# Equus caballus HSPD1 60 kDa heat shock protein, mitochondrial [A0A9L0S8L8]

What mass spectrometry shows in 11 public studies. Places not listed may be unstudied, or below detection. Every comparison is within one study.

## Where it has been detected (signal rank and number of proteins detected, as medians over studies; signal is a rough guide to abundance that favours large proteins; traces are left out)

- right ventricle	rank 33 of 4600 (1 study)
- yolk sac fluid	rank 15 of 660 (1 study)
- left ventricle	rank 51 of 3600 (2 studies, 30 to 72)
- sperm	rank 14 of 190 (2 studies, 8 to 19)
- right atrium	rank 64 of 3900 (2 studies, 24 to 100)
- myofibroblasts	rank 67 of 3200 (1 study)
- left atrium	rank 77 of 3100 (3 studies, 34 to 87)
- endometrium	rank 130 of 2000 (1 study)
- dental pulp	rank 99 of 880 (1 study)
- common digital extensor tendon	rank 290 of 3800 (1 study)
- superficial digital flexor tendon	rank 320 of 4600 (1 study)
- deep digital flexor tendon	rank 330 of 3900 (1 study)
- uterine fluid	rank 100 of 360 (1 study)
- articular cartilage	rank 740 of 3000 (1 study)